## Os21D7 21D7 in Oryza sativa [Q8W426]

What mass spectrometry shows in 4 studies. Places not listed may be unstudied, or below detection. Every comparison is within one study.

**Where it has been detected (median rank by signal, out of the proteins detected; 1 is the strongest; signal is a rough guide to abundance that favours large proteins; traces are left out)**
shoot (Oryza sativa with Rhizoctonia solani); #650 of 4300 (1 study)
shoot; #680 of 4300 (1 study)
cultured cells; #1300 of 1900 (1 study)
seedling; #2000 of 4200 (1 study)

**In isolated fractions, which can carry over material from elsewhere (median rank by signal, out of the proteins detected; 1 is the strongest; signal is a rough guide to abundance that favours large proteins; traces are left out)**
leaf, plasma membrane; #320 of 2000 (1 study)
shoot, extracellular vesicles; #1000 of 3900 (1 study)